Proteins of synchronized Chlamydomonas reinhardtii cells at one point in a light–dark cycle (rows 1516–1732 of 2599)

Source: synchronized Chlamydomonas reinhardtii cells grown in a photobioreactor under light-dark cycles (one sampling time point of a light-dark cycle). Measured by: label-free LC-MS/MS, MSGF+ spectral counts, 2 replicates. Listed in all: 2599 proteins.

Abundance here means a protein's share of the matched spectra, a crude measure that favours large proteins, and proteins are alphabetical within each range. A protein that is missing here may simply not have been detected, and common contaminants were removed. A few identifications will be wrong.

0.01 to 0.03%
  Inner membrane ALBINO3-like protein 2, chloroplastic (ALB3.2)
  Tr-type G domain-containing protein (CHLRE_01g006150v5)
  Uncharacterized protein (CHLRE_01g010400v5)
  Pyridoxal phosphate homeostasis protein (CHLRE_01g010848v5)
  C3H1-type domain-containing protein (CHLRE_01g014050v5)
  EF-hand domain-containing protein (CHLRE_01g016300v5)
  Uncharacterized protein (CHLRE_01g019200v5)
  ATP-dependent RNA helicase (CHLRE_01g022350v5)
  Uncharacterized protein (CHLRE_01g024150v5)
  FAD-binding domain-containing protein (CHLRE_01g026900v5)
  Uncharacterized protein (CHLRE_01g027150v5)
  Vacuolar protein 8 (CHLRE_01g032000v5)
  Uncharacterized protein (CHLRE_01g032750v5)
  Aminotransferase class I/classII large domain-containing protein (CHLRE_01g034050v5)
  Sugar phosphate transporter domain-containing protein (CHLRE_01g045550v5)
  LsmAD domain-containing protein (CHLRE_01g063997v5)
  RRM domain-containing protein (CHLRE_02g084750v5)
  Uncharacterized protein (CHLRE_02g086850v5)
  Sec20 C-terminal domain-containing protein (CHLRE_02g090650v5)
  COP-II coat subunit (CHLRE_02g091150v5)
  Thioredoxin domain-containing protein (CHLRE_02g093750v5)
  Thioredoxin domain-containing protein (CHLRE_02g094100v5)
  RNA-binding S4 domain-containing protein (CHLRE_02g095121v5)
  NAD(P)-binding domain-containing protein (CHLRE_02g095133v5)
  Importin N-terminal domain-containing protein (CHLRE_02g097250v5)
  Endoplasmic reticulum resident protein 29 C-terminal domain-containing protein (CHLRE_02g098800v5)
  Uncharacterized protein (CHLRE_02g103550v5)
  RNA helicase (CHLRE_02g118300v5)
  Peptidase M50 domain-containing protein (CHLRE_03g144164v5)
  Uncharacterized protein (CHLRE_03g144647v5)
  NADH-cytochrome b5 reductase (CHLRE_03g145547v5)
  Uncharacterized protein (CHLRE_03g146487v5)
  Uncharacterized protein (CHLRE_03g153450v5)
  FAD-binding domain-containing protein (CHLRE_03g153900v5)
  SPOC domain-containing protein (CHLRE_03g155850v5)
  Nucleoside phosphorylase domain-containing protein (CHLRE_03g162550v5)
  Sm domain-containing protein (CHLRE_03g164101v5)
  palmitoyl-protein hydrolase (CHLRE_03g164350v5)
  CR019 protein (CHLRE_03g170450v5)
  Uncharacterized protein (CHLRE_03g180300v5)
  Long-chain-fatty-acid--CoA ligase (CHLRE_03g182050v5)
  alanine--glyoxylate transaminase (CHLRE_03g182800v5)
  Peptidase C14 caspase domain-containing protein (CHLRE_03g184700v5)
  Calcineurin-like phosphoesterase domain-containing protein (CHLRE_03g185200v5)
  MEKHLA domain-containing protein (CHLRE_03g186000v5)
  Uncharacterized protein (CHLRE_03g189500v5)
  Uncharacterized protein (CHLRE_03g190400v5)
  Ferredoxin-thioredoxin reductase catalytic chain, chloroplastic (CHLRE_03g193950v5)
  Ribosome production factor 2 homolog (CHLRE_03g197000v5)
  Uncharacterized protein (CHLRE_03g197350v5)
  NAD-dependent epimerase/dehydratase domain-containing protein (CHLRE_03g199150v5)
  Uncharacterized protein (CHLRE_03g206450v5)
  Translation initiation factor eIF2B subunit gamma (CHLRE_03g207825v5)
  DUF1995 domain-containing protein (CHLRE_04g212500v5)
  Uncharacterized protein (CHLRE_04g217800v5)
  V-type proton ATPase subunit a (CHLRE_04g220350v5)
  Protein TIC 20 (CHLRE_04g225050v5)
  GYF domain-containing protein (CHLRE_04g225350v5)
  Uncharacterized protein (CHLRE_04g231124v5)
  Protein kinase domain-containing protein (CHLRE_05g246552v5)
  Uncharacterized protein (CHLRE_06g252450v5)
  Uncharacterized protein (CHLRE_06g257150v5)
  Protein phosphatase (CHLRE_06g257850v5)
  Stage V sporulation protein S (CHLRE_06g258850v5)
  Uncharacterized protein (CHLRE_06g260200v5)
  J domain-containing protein (CHLRE_06g260350v5)
  Ribosome assembly factor mrt4 (CHLRE_06g261700v5)
  Aldose 1-epimerase (CHLRE_06g262050v5)
  NADH:ubiquinone oxidoreductase 20,9 kD-like subunit (CHLRE_06g267200v5)
  MalT-like TPR region domain-containing protein (CHLRE_06g267300v5)
  folate gamma-glutamyl hydrolase (CHLRE_06g275050v5)
  Haloacid dehalogenase (CHLRE_06g278117v5)
  Uncharacterized protein (CHLRE_06g278142v5)
  Uncharacterized protein (CHLRE_06g279500v5)
  NAD(P)-binding domain-containing protein (CHLRE_06g279850v5)
  Lon protease homolog (CHLRE_06g281350v5)
  L-ascorbate peroxidase (CHLRE_06g285150v5)
  Uncharacterized protein (CHLRE_06g286000v5)
  Mitochondrial carrier protein (CHLRE_06g286250v5)
  Uncharacterized protein (CHLRE_06g290350v5)
  Mitochondrial carrier protein (CHLRE_06g295400v5)
  Lumazine-binding domain-containing protein (CHLRE_06g296600v5)
  Enoyl reductase (ER) domain-containing protein (CHLRE_06g297400v5)
  Intron-binding protein aquarius (CHLRE_06g300750v5)
  Serine-threonine kinase receptor-associated protein (CHLRE_06g302750v5)
  Uncharacterized protein (CHLRE_07g313450v5)
  SET domain-containing protein (CHLRE_07g321200v5)
  Uncharacterized protein (CHLRE_07g324000v5)
  Calcium/calmodulin-dependent protein kinase II association-domain domain-containing protein (CHLRE_07g327350v5)
  dolichyl-diphosphooligosaccharide--protein glycotransferase (CHLRE_07g330100v5)
  SEC7 domain-containing protein (CHLRE_07g334100v5)
  Uncharacterized protein (CHLRE_07g336450v5)
  EF-hand domain-containing protein (CHLRE_07g347050v5)
  SUI1 domain-containing protein (CHLRE_07g353550v5)
  Peptidase C1A papain C-terminal domain-containing protein (CHLRE_08g358522v5)
  Ubiquitin receptor RAD23 (CHLRE_08g366400v5)
  Uncharacterized protein (CHLRE_08g368500v5)
  Uncharacterized protein (CHLRE_08g371650v5)
  Uncharacterized protein (CHLRE_08g373050v5)
  Proteasome subunit alpha type (CHLRE_08g373250v5)
  Methyltransferase type 11 domain-containing protein (CHLRE_08g375550v5)
  Uncharacterized protein (CHLRE_08g378750v5)
  Sulfatase-modifying factor enzyme-like domain-containing protein (CHLRE_08g380000v5)
  peptide-methionine (S)-S-oxide reductase (CHLRE_08g380300v5)
  Uncharacterized protein (CHLRE_08g382950v5)
  Branchpoint-bridging protein (CHLRE_09g386731v5)
  histone deacetylase (CHLRE_09g387393v5)
  Uncharacterized protein (CHLRE_09g392282v5)
  Uncharacterized protein (CHLRE_09g392430v5)
  CBM20 domain-containing protein (CHLRE_09g394473v5)
  GYF domain-containing protein (CHLRE_09g396326v5)
  GBF-interacting protein 1 N-terminal domain-containing protein (CHLRE_09g397549v5)
  Uncharacterized protein (CHLRE_09g400367v5)
  DNA/RNA-binding protein Alba-like domain-containing protein (CHLRE_09g401600v5)
  Uncharacterized protein (CHLRE_09g402100v5)
  CobW C-terminal domain-containing protein (CHLRE_09g406983v5)
  Uncharacterized protein (CHLRE_09g408200v5)
  Uncharacterized protein (CHLRE_09g410250v5)
  SAM domain-containing protein (CHLRE_10g419950v5)
  Fe2OG dioxygenase domain-containing protein (CHLRE_10g424900v5)
  Uncharacterized protein (CHLRE_10g428200v5)
  DNA damage-binding protein 1 (CHLRE_10g432000v5)
  Clp R domain-containing protein (CHLRE_10g465550v5)
  EF-hand domain-containing protein (CHLRE_10g466650v5)
  Flagellar associated protein (CHLRE_11g467531v5)
  Tr-type G domain-containing protein (CHLRE_11g467553v5)
  COP9 signalosome complex subunit 6 (CHLRE_11g467647v5)
  peptidylprolyl isomerase (CHLRE_11g478700v5)
  hydroxymethylglutaryl-CoA lyase (CHLRE_12g485550v5)
  Cilia- and flagella-associated protein 52 (CHLRE_12g489750v5)
  Uncharacterized protein (CHLRE_12g490650v5)
  Uncharacterized protein (CHLRE_12g494100v5)
  Uncharacterized protein (CHLRE_12g495250v5)
  Mitochondrial import inner membrane translocase subunit TIM50 (CHLRE_12g505950v5)
  Uncharacterized protein (CHLRE_12g507150v5)
  DEK-C domain-containing protein (CHLRE_12g513150v5)
  Uncharacterized protein (CHLRE_12g513500v5)
  Protein SGT1 homolog (CHLRE_12g513600v5)
  Uncharacterized protein (CHLRE_12g516450v5)
  3-beta hydroxysteroid dehydrogenase/isomerase domain-containing protein (CHLRE_12g518650v5)
  CREG-like beta-barrel domain-containing protein (CHLRE_12g520200v5)
  Importin N-terminal domain-containing protein (CHLRE_12g520550v5)
  Rubisco LSMT substrate-binding domain-containing protein (CHLRE_12g524500v5)
  cysteine desulfurase (CHLRE_12g525650v5)
  proteasome endopeptidase complex (CHLRE_12g531100v5)
  Ysc84 actin-binding domain-containing protein (CHLRE_12g541550v5)
  SET domain-containing protein (CHLRE_12g541777v5)
  Putative aquaporin (CHLRE_12g549300v5)
  non-specific serine/threonine protein kinase (CHLRE_12g549750v5)
  Uncharacterized protein (CHLRE_12g550400v5)
  Nudix hydrolase domain-containing protein (CHLRE_12g551800v5)
  GCVT N-terminal domain-containing protein (CHLRE_12g552850v5)
  Uncharacterized protein (CHLRE_12g553678v5)
  NADPH:adrenodoxin oxidoreductase, mitochondrial (CHLRE_13g562550v5)
  Uncharacterized protein (CHLRE_13g563150v5)
  Serine/threonine protein phosphatase 2A regulatory subunit (CHLRE_13g567800v5)
  AAA+ ATPase domain-containing protein (CHLRE_13g568400v5)
  Calcium-dependent protein kinase (CHLRE_13g571700v5)
  Leucine aminopeptidase (CHLRE_13g585900v5)
  Coatomer subunit epsilon (CHLRE_13g592450v5)
  Uncharacterized protein (CHLRE_13g603500v5)
  Uncharacterized protein (CHLRE_14g611200v5)
  Uncharacterized protein (CHLRE_14g611950v5)
  Uncharacterized protein (CHLRE_14g613800v5)
  anthranilate synthase (CHLRE_14g620300v5)
  Uncharacterized protein (CHLRE_14g623000v5)
  Nucleotide-diphospho-sugar transferase domain-containing protein (CHLRE_14g629000v5)
  THUMP domain-containing protein (CHLRE_14g629550v5)
  CRM domain-containing protein (CHLRE_14g630301v5)
  ABC transporter domain-containing protein (CHLRE_15g637761v5)
  Uncharacterized protein (CHLRE_16g649350v5)
  Rhodanese domain-containing protein (CHLRE_16g650050v5)
  PH domain-containing protein (CHLRE_16g653700v5)
  Carotenoid oxygenase (CHLRE_16g657800v5)
  RRM domain-containing protein (CHLRE_16g659150v5)
  Uncharacterized protein (CHLRE_16g659850v5)
  Uncharacterized protein (CHLRE_16g663400v5)
  Uncharacterized protein (CHLRE_16g665200v5)
  Small nuclear ribonucleoprotein Sm D1 (CHLRE_16g665400v5)
  ABC transporter domain-containing protein (CHLRE_16g669525v5)
  Uncharacterized protein (CHLRE_16g670973v5)
  Uridine kinase (CHLRE_16g681850v5)
  YchJ-like middle NTF2-like domain-containing protein (CHLRE_16g683081v5)
  NADP-dependent oxidoreductase domain-containing protein (CHLRE_16g684750v5)
  type I protein arginine methyltransferase (CHLRE_16g685900v5)
  SAM domain-containing protein (CHLRE_16g687182v5)
  Uncharacterized protein (CHLRE_16g687300v5)
  H/ACA ribonucleoprotein complex subunit 2 (CHLRE_16g690500v5)
  Pyrrolo-quinoline quinone repeat domain-containing protein (CHLRE_16g691150v5)
  Uncharacterized protein (CHLRE_17g697050v5)
  NADP-dependent oxidoreductase domain-containing protein (CHLRE_17g699900v5)
  GPR1/FUN34/yaaH family protein (CHLRE_17g700750v5)
  Probable acetate kinase (CHLRE_17g709850v5)
  Uncharacterized protein (CHLRE_17g713200v5)
  Polycystin cation channel PKD1/PKD2 domain-containing protein (CHLRE_17g715300v5)
  Uncharacterized protein (CHLRE_17g715750v5)
  Bifunctional dihydrofolate reductase-thymidylate synthase (CHLRE_17g715900v5)
  ZN622/Rei1/Reh1 zinc finger C2H2-type domain-containing protein (CHLRE_17g716400v5)
  MEKHLA domain-containing protein (CHLRE_17g721650v5)
  Proteasome subunit alpha type (CHLRE_17g724350v5)
  Peptidase M20 dimerisation domain-containing protein (CHLRE_17g728100v5)
  Cullin family profile domain-containing protein (CHLRE_17g734400v5)
  Uncharacterized protein (CHLRE_17g734516v5)
  Carboxypeptidase (CHLRE_17g746597v5)
  Proteasome subunit beta (CHLRE_26g756797v5)
  Cre02.g092600.t1.2
  Cre06.g252000.t1.2
  Cre07.g334800.t1.2
  Cre09.g399030.t1.1
  Cre12.g561550.t1.2
  Cre17.g702150.t1.2
  Duplicate proteins: CreCp.g008200_I-CreI (CreCp.g003600_I-CreI)
  CreCp.g006200_psbF
  Intraflagellar transport protein 81 (IFT81)
  Calmodulin (P04352)
  Large ribosomal subunit protein P1 (P29763)
  Large ribosomal subunit protein eL42 (RPL44)